Title: Danio rerio atp5pb ATP synthase subunit b [Q5XJJ3]

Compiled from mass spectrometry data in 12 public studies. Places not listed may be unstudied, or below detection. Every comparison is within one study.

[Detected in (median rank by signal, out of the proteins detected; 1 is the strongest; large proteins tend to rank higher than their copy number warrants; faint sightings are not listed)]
- heart atrium; no. 71 of 830 (1 study)
- larva; no. 300 of 6000 (1 study)
- medulla oblongata; no. 120 of 580 (1 study)
- liver; no. 290 of 3000 (2 studies, 240 to 340)
- sperm; no. 370 of 4700 (1 study)
- telencephalon; no. 170 of 700 (1 study)
- eye; no. 290 of 1700 (2 studies, 180 to 400)
- tectum and habenula; no. 240 of 720 (1 study)
- testis; no. 310 of 1100 (1 study)
- gastrointestinal tract; no. 400 of 1700 (1 study)
- PAC2 cells; no. 1600 of 6400 (1 study)
- embryo; no. 850 of 1500 (1 study)

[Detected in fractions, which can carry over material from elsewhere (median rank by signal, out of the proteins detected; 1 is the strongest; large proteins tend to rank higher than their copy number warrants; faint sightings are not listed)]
- skeletal muscle, mitochondria; no. 19 of 1100 (1 study)
- retina photoreceptors, outer segments; no. 73 of 1000 (1 study)